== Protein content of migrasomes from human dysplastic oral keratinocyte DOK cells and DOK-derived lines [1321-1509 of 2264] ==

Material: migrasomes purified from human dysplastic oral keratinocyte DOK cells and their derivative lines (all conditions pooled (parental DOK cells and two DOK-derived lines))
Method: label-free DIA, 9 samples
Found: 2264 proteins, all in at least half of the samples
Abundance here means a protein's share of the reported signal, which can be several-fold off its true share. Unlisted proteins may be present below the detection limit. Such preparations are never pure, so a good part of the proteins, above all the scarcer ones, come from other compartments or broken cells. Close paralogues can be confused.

Ras GTPase-activating-like protein IQGAP3 (IQGAP3): 54 ppm; 26S proteasome non-ATPase regulatory subunit 13 (PSMD13): 54 ppm, detected in 8 of 9; GPI-anchor transamidase component PIGS (PIGS): 54 ppm, known location: endoplasmic reticulum; Vesicle-fusing ATPase (NSF): 54 ppm, known location: cytoplasm; Small nuclear ribonucleoprotein Sm D3 (SNRPD3): 54 ppm, known location: cytoplasm and cytosol; TAR DNA-binding protein 43 (TARDBP): 54 ppm, known location: nucleus and cytoplasm; Multiple coagulation factor deficiency protein 2 (MCFD2): 54 ppm, known location: endoplasmic reticulum and Golgi; Elongin-C (ELOC): 54 ppm, detected in 7 of 9, known location: nucleus.
Ras-related protein Rab-21 (RAB21): 53 ppm, known location: endoplasmic reticulum and Golgi; Serine/threonine-protein kinase 3 (STK3): 53 ppm, known location: cytoplasm and nucleus; Adenosine 3'-phospho 5'-phosphosulfate transporter 1 (SLC35B2): 53 ppm, known location: Golgi; Vitamin K epoxide reductase complex subunit 1-like protein 1 (VKORC1L1): 53 ppm, known location: endoplasmic reticulum; Ras-related protein Rab-23 (RAB23): 53 ppm, known location: cell membrane and cytoplasm; Mitochondrial import inner membrane translocase subunit TIM14 (DNAJC19): 53 ppm, known location: mitochondrion; Poliovirus receptor (PVR): 53 ppm, known location: cell membrane and secreted; Protein disulfide-isomerase TMX3 (TMX3): 53 ppm, known location: endoplasmic reticulum.
Large ribosomal subunit protein mL49 (MRPL49): 53 ppm, known location: mitochondrion; Mannose-P-dolichol utilization defect 1 protein (MPDU1): 53 ppm, known location: membrane; Activator of 90 kDa heat shock protein ATPase homolog 1 (AHSA1): 53 ppm, known location: cytoplasm and cytosol; Elongin-B (ELOB): 53 ppm, known location: nucleus; Spectrin alpha chain, non-erythrocytic 1 (SPTAN1): 52 ppm, known location: cytoplasm and cytoskeleton; Mitochondrial-processing peptidase subunit beta (PMPCB): 52 ppm, known location: mitochondrion; Receptor-type tyrosine-protein phosphatase kappa (PTPRK): 52 ppm, known location: cell junction and adherens junction; AP-2 complex subunit sigma (AP2S1): 52 ppm, known location: cell membrane and membrane.
SHC SH2 domain-binding protein 1 (SHCBP1): 52 ppm, known location: midbody and cytoplasm; Long-chain-fatty-acid--CoA ligase 4 (ACSL4): 52 ppm, known location: mitochondrion and peroxisome; Eukaryotic peptide chain release factor GTP-binding subunit ERF3A (GSPT1): 52 ppm, detected in 8 of 9; Alcohol dehydrogenase class-3 (ADH5): 51 ppm, known location: cytoplasm; Protein kinase C and casein kinase substrate in neurons protein 2 (PACSIN2): 51 ppm, detected in 8 of 9, known location: cytoplasm and cytoskeleton; Centrosomal protein of 55 kDa (CEP55): 51 ppm, known location: cytoplasm and cytoskeleton; Holocytochrome c-type synthase (HCCS): 51 ppm, known location: mitochondrion and membrane; Guanine deaminase (GDA): 51 ppm.
Lysosomal acid glucosylceramidase (GBA1): 51 ppm, detected in 8 of 9, known location: lysosome; Thiosulfate sulfurtransferase (TST): 51 ppm, known location: mitochondrion; Protein LYRIC (MTDH): 50 ppm, known location: endoplasmic reticulum and nucleus; Spliceosome RNA helicase DDX39B (DDX39B): 50 ppm, known location: nucleus and cytoplasm; Zinc phosphodiesterase ELAC protein 2 (ELAC2): 50 ppm, known location: mitochondrion and nucleus; Eukaryotic translation initiation factor 3 subunit M (EIF3M): 50 ppm, detected in 8 of 9, known location: cytoplasm; Ras-related protein Rab-22A (RAB22A): 50 ppm, known location: endosome membrane and cell membrane; DnaJ homolog subfamily C member 13 (DNAJC13): 49 ppm, known location: early endosome and early endosome membrane.
Suppressor of tumorigenicity 14 protein (ST14): 49 ppm, detected in 6 of 9, known location: membrane; Vacuolar protein sorting-associated protein 26A (VPS26A): 49 ppm, known location: cytoplasm and endosome membrane; eIF5-mimic protein 2 (BZW1): 49 ppm; CDP-diacylglycerol--inositol 3-phosphatidyltransferase (CDIPT): 49 ppm, known location: endoplasmic reticulum and cell membrane; CD2-associated protein (CD2AP): 49 ppm, known location: cytoplasm and cytoskeleton; Hydroxymethylglutaryl-CoA lyase, mitochondrial (HMGCL): 49 ppm, detected in 8 of 9, known location: mitochondrion and peroxisome; Plastin-2 (LCP1): 49 ppm, known location: cytoplasm and cytoskeleton; Torsin-1A (TOR1A): 49 ppm, known location: endoplasmic reticulum and nucleus.
X-ray repair cross-complementing protein 5 (XRCC5): 49 ppm, detected in 8 of 9, known location: nucleus and nucleolus; ADP/ATP translocase 1 (SLC25A4): 48 ppm, known location: mitochondrion and membrane; NHL repeat-containing protein 2 (NHLRC2): 48 ppm, detected in 7 of 9, known location: cytoplasm and cytosol; Leucine-rich repeat-containing protein 1 (LRRC1): 48 ppm, known location: cytoplasm and membrane; Cytosolic purine 5'-nucleotidase (NT5C2): 48 ppm, known location: cytoplasm and cytosol; Peroxisomal carnitine O-octanoyltransferase (CROT): 48 ppm, detected in 8 of 9, known location: peroxisome; Aminopeptidase B (RNPEP): 48 ppm, known location: secreted; Large ribosomal subunit protein uL6 (RPL9): 48 ppm, known location: cytoplasm.
Large ribosomal subunit protein bL19m (MRPL19): 48 ppm, known location: mitochondrion; Serine--tRNA ligase, cytoplasmic (SARS1): 48 ppm, known location: cytoplasm and nucleus; Small ribosomal subunit protein uS17m (MRPS17): 48 ppm, known location: mitochondrion; Ras-related protein Rab-32 (RAB32): 48 ppm, detected in 7 of 9, known location: mitochondrion and cytoplasmic vesicle; Endothelin-converting enzyme 1 (ECE1): 48 ppm, detected in 8 of 9, known location: cell membrane; Large ribosomal subunit protein mL41 (MRPL41): 48 ppm, known location: mitochondrion; Prefoldin subunit 5 (PFDN5): 47 ppm, known location: nucleus and cytoplasm; Ras-related protein Rab-8B (RAB8B): 47 ppm, detected in 7 of 9, known location: cell membrane and cytoplasmic vesicle.
Protein flightless-1 homolog (FLII): 47 ppm, known location: nucleus and cytoplasm; AP-2 complex subunit alpha-2 (AP2A2): 47 ppm, known location: cell membrane and membrane; Protein phosphatase 3 catalytic subunit alpha (PPP3CA): 47 ppm, known location: cytoplasm and cell membrane; Pyridoxal kinase (PDXK): 47 ppm, known location: cytoplasm and cytosol; Protein YIPF3 (YIPF3): 47 ppm, detected in 8 of 9, known location: cell membrane and cytoplasm; Dynactin subunit 1 (DCTN1): 47 ppm, detected in 6 of 9, known location: cytoplasm and cytoskeleton; Endophilin-A2 (SH3GL1): 47 ppm, known location: cytoplasm and early endosome membrane; Obg-like ATPase 1 (OLA1): 46 ppm, known location: cytoplasm and nucleus.
Dolichol-phosphate mannosyltransferase subunit 3 (DPM3): 46 ppm, known location: endoplasmic reticulum; Importin subunit alpha-5 (KPNA1): 46 ppm, known location: cytoplasm and nucleus; Xaa-Pro dipeptidase (PEPD): 46 ppm; Desmoglein-3 (DSG3): 46 ppm, known location: cell membrane and cell junction; NADH dehydrogenase [ubiquinone] 1 alpha subcomplex assembly factor 3 (NDUFAF3): 46 ppm, known location: nucleus and mitochondrion; SERPINE1 mRNA-binding protein 1 (SERBP1): 46 ppm, known location: cytoplasm and nucleus; Small ribosomal subunit protein eS10 (RPS10): 46 ppm, known location: cytoplasm and nucleus; Unconventional myosin-Ie (MYO1E): 46 ppm, known location: cytoplasm and cytoskeleton.
Glutathione reductase, mitochondrial (GSR): 46 ppm, known location: mitochondrion and cytoplasm; Nucleosome assembly protein 1-like 4 (NAP1L4): 46 ppm, known location: nucleus and cytoplasm; Tripeptidyl-peptidase 1 (TPP1): 46 ppm, known location: lysosome and melanosome; NADH dehydrogenase [ubiquinone] 1 beta subcomplex subunit 5, mitochondrial (NDUFB5): 46 ppm, known location: mitochondrion; Cytosolic non-specific dipeptidase (CNDP2): 46 ppm, known location: cytoplasm; Leucine-rich repeat-containing protein 57 (LRRC57): 45 ppm, detected in 8 of 9, known location: membrane; 1-phosphatidylinositol 4,5-bisphosphate phosphodiesterase beta-3 (PLCB3): 45 ppm, known location: cytoplasm and membrane; Oligoribonuclease, mitochondrial (REXO2): 45 ppm, known location: mitochondrion and cytoplasm.
5-cytosine rRNA methyltransferase NSUN4 (NSUN4): 45 ppm, known location: mitochondrion; Large ribosomal subunit protein uL15 (RPL27A): 45 ppm, known location: cytoplasm; Golgi integral membrane protein 4 (GOLIM4): 45 ppm, known location: Golgi and endosome membrane; Ras-related protein Rab-6A (RAB6A): 45 ppm, known location: Golgi and cytoplasmic vesicle; 26S proteasome non-ATPase regulatory subunit 3 (PSMD3): 45 ppm; Adrenodoxin, mitochondrial (FDX1): 44 ppm, detected in 6 of 9, known location: mitochondrion; Small ribosomal subunit protein uS14m (MRPS14): 44 ppm, known location: mitochondrion; Putative phospholipase B-like 2 (PLBD2): 44 ppm, known location: lysosome.
Derlin-1 (DERL1): 44 ppm, detected in 8 of 9, known location: endoplasmic reticulum; Protein scribble homolog (SCRIB): 44 ppm, known location: cell membrane and cell junction; [Pyruvate dehydrogenase [acetyl-transferring]]-phosphatase 1, mitochondrial (PDP1): 44 ppm, known location: mitochondrion; NADH dehydrogenase [ubiquinone] iron-sulfur protein 5 (NDUFS5): 44 ppm, known location: mitochondrion; F-actin-uncapping protein LRRC16A (CARMIL1): 43 ppm, detected in 8 of 9, known location: cytoplasm and cytoskeleton; Phosphomannomutase 2 (PMM2): 43 ppm, detected in 8 of 9, known location: cytoplasm; Ras GTPase-activating protein-binding protein 1 (G3BP1): 43 ppm, known location: cytoplasm and cytosol; Ras-related protein Rab-27B (RAB27B): 43 ppm, detected in 8 of 9, known location: membrane and late endosome.
Leucyl-cystinyl aminopeptidase (LNPEP): 43 ppm, known location: cell membrane and secreted; Glutamate--cysteine ligase catalytic subunit (GCLC): 43 ppm, detected in 8 of 9; Stalled ribosome sensor GCN1 (GCN1): 43 ppm, known location: cytoplasm; Endoplasmic reticulum-Golgi intermediate compartment protein 2 (ERGIC2): 43 ppm, known location: endoplasmic reticulum and Golgi; 3-mercaptopyruvate sulfurtransferase (MPST): 42 ppm, detected in 7 of 9, known location: cytoplasm and mitochondrion; EH domain-containing protein 4 (EHD4): 42 ppm, known location: early endosome membrane and recycling endosome membrane; Small ribosomal subunit protein eS19 (RPS19): 42 ppm, known location: cytoplasm and nucleus; Eukaryotic translation initiation factor 3 subunit F (EIF3F): 42 ppm, known location: cytoplasm.
Pachytene checkpoint protein 2 homolog (TRIP13): 42 ppm, detected in 7 of 9; Probable cysteine--tRNA ligase, mitochondrial (CARS2): 42 ppm, known location: mitochondrion; Mitochondrial import inner membrane translocase subunit TIM50 (TIMM50): 42 ppm, known location: mitochondrion and nucleus; Vesicle-associated membrane protein 8 (VAMP8): 42 ppm, detected in 8 of 9, known location: lysosome and early endosome membrane; Signal transducer and activator of transcription 3 (STAT3): 42 ppm, known location: cytoplasm and nucleus; Endoplasmic reticulum metallopeptidase 1 (ERMP1): 42 ppm, known location: endoplasmic reticulum; Protein kinase C and casein kinase substrate in neurons protein 3 (PACSIN3): 41 ppm, detected in 8 of 9, known location: cytoplasm and cell membrane; Claudin-4 (CLDN4): 41 ppm, known location: cell junction and tight junction.
Cysteine and histidine-rich domain-containing protein 1 (CHORDC1): 41 ppm; Ras-related protein Rab-5A (RAB5A): 41 ppm, known location: cell membrane and early endosome membrane; Solute carrier family 52, riboflavin transporter, member 2 (SLC52A2): 41 ppm, known location: cell membrane; DnaJ homolog subfamily C member 3 (DNAJC3): 41 ppm, known location: endoplasmic reticulum; Electrogenic aspartate/glutamate antiporter SLC25A12, mitochondrial (SLC25A12): 41 ppm, known location: mitochondrion; Tubulin--tyrosine ligase-like protein 12 (TTLL12): 41 ppm, known location: cytoplasm and midbody; Growth factor receptor-bound protein 2 (GRB2): 41 ppm, known location: nucleus and cytoplasm; Rap1 GTPase-GDP dissociation stimulator 1 (RAP1GDS1): 41 ppm, detected in 7 of 9, known location: cytoplasm and cytosol.
Protein NipSnap homolog 3A (NIPSNAP3A): 41 ppm, known location: cytoplasm and cytosol; Tropomyosin alpha-3 chain (TPM3): 41 ppm, known location: cytoplasm and cytoskeleton; ADP-ribosylation factor-like protein 1 (ARL1): 40 ppm, detected in 8 of 9, known location: Golgi and membrane; rRNA methyltransferase 1, mitochondrial (MRM1): 40 ppm, known location: mitochondrion; Plexin-A2 (PLXNA2): 40 ppm, detected in 8 of 9, known location: cell membrane; Large ribosomal subunit protein mL66 (MRPS18A): 40 ppm, detected in 8 of 9, known location: mitochondrion; Large ribosomal subunit protein mL64 (GADD45GIP1): 40 ppm, known location: mitochondrion and nucleus; Small ribosomal subunit protein mS26 (MRPS26): 40 ppm, known location: mitochondrion.
Sulfate transporter (SLC26A2): 40 ppm, detected in 8 of 9, known location: cell membrane and apical cell membrane; Probable ATP-dependent RNA helicase DDX5 (DDX5): 40 ppm, known location: nucleus and nucleolus; Histone H1.4 (H1-4/H1-3/H1-2): 40 ppm, known location: nucleus and chromosome; Sperm-associated antigen 1 (SPAG1): 40 ppm, known location: cytoplasm and dynein axonemal particle; Ubiquitin-like modifier-activating enzyme 6 (UBA6): 40 ppm, detected in 8 of 9; Large ribosomal subunit protein mL62 (MRPL58): 40 ppm, known location: mitochondrion; Stearoyl-CoA desaturase (SCD): 39 ppm, known location: endoplasmic reticulum; Beta-1,4-galactosyltransferase 1 (B4GALT1): 39 ppm, known location: Golgi and cell membrane.
Peflin (PEF1): 39 ppm, known location: cytoplasm and endoplasmic reticulum; Aspartyl/asparaginyl beta-hydroxylase (ASPH): 39 ppm, known location: endoplasmic reticulum and sarcoplasmic reticulum membrane; Golgi apparatus protein 1 (GLG1): 39 ppm, known location: Golgi and cytoplasm; Bifunctional coenzyme A synthase (COASY): 39 ppm, known location: cytoplasm and mitochondrion; Tight junction protein 2 (TJP2): 39 ppm, known location: cell junction and adherens junction; Succinate--CoA ligase [GDP-forming] subunit beta, mitochondrial (SUCLG2): 39 ppm, known location: mitochondrion; PDZ and LIM domain protein 5 (PDLIM5): 39 ppm, known location: postsynaptic density and presynapse; Pyruvate carboxylase, mitochondrial (PC): 39 ppm, known location: mitochondrion.
Condensin complex subunit 1 (NCAPD2): 39 ppm, detected in 7 of 9, known location: nucleus and cytoplasm; Short/branched chain specific acyl-CoA dehydrogenase, mitochondrial (ACADSB): 39 ppm, known location: mitochondrion; Ras suppressor protein 1 (RSU1): 38 ppm; Twinfilin-1 (TWF1): 38 ppm, known location: cytoplasm and cytoskeleton; Transmembrane emp24 domain-containing protein 1 (TMED1): 38 ppm, known location: cell membrane and endoplasmic reticulum; Mitogen-activated protein kinase 1 (MAPK1): 38 ppm, known location: cytoplasm and cytoskeleton; Antiviral innate immune response effector IFIT1 (IFIT1): 38 ppm, known location: cytoplasm; Structural maintenance of chromosomes protein 4 (SMC4): 38 ppm, detected in 8 of 9, known location: nucleus and cytoplasm.
NAD kinase 2, mitochondrial (NADK2): 38 ppm, known location: mitochondrion; Ephrin-B1 (EFNB1): 37 ppm, known location: cell membrane and membrane raft; Epiplakin (EPPK1): 37 ppm, known location: cytoplasm and cytoskeleton; Ganglioside GM2 activator (GM2A): 37 ppm, known location: lysosome; Transcription intermediary factor 1-beta (TRIM28): 37 ppm, known location: nucleus; Excitatory amino acid transporter 1 (SLC1A3): 37 ppm, known location: cell membrane; Y-box-binding protein 1 (YBX1): 37 ppm, known location: cytoplasm and nucleus; COP9 signalosome complex subunit 8 (COPS8): 37 ppm, detected in 8 of 9, known location: cytoplasm and nucleus.
Complement C3 (C3): 37 ppm, known location: secreted and cell surface; Bone marrow stromal antigen 2 (BST2): 37 ppm, known location: Golgi and cell membrane; 26S proteasome non-ATPase regulatory subunit 7 (PSMD7): 37 ppm; Cold shock domain-containing protein E1 (CSDE1): 37 ppm, known location: cytoplasm and stress granule; Calpastatin (CAST): 36 ppm; Eukaryotic translation initiation factor 3 subunit C-like protein (EIF3CL/EIF3C): 36 ppm, known location: cytoplasm; Paxillin (PXN): 36 ppm, known location: cytoplasm and cytoskeleton; Aldehyde dehydrogenase family 3 member A2 (ALDH3A2): 36 ppm, known location: microsome membrane and endoplasmic reticulum.
Rab GDP dissociation inhibitor alpha (GDI1): 36 ppm, known location: cytoplasm and Golgi; NADH dehydrogenase [ubiquinone] 1 alpha subcomplex assembly factor 2 (NDUFAF2): 36 ppm, known location: mitochondrion; DnaJ homolog subfamily A member 3, mitochondrial (DNAJA3): 36 ppm, known location: mitochondrion and cytoplasm; Gasdermin-E (GSDME): 36 ppm, known location: cell membrane and cytoplasm; Small ribosomal subunit protein mS40 (MRPS18B): 36 ppm, known location: mitochondrion; ATP-binding cassette sub-family E member 1 (ABCE1): 35 ppm, detected in 8 of 9, known location: cytoplasm and mitochondrion; Gamma-glutamyl hydrolase (GGH): 35 ppm, known location: secreted and extracellular space; Vesicle-associated membrane protein 3 (VAMP3): 35 ppm, known location: early endosome membrane and recycling endosome membrane.
Quinone oxidoreductase (CRYZ): 35 ppm, known location: cytoplasm; Ubiquitin-fold modifier 1 (UFM1): 35 ppm, known location: nucleus and cytoplasm; ER membrane protein complex subunit 10 (EMC10): 35 ppm, known location: endoplasmic reticulum and secreted; Insulin-degrading enzyme (IDE): 35 ppm, known location: cytoplasm and cytosol; NACHT, LRR and PYD domains-containing protein 2 (NLRP2): 35 ppm, known location: cytoplasm.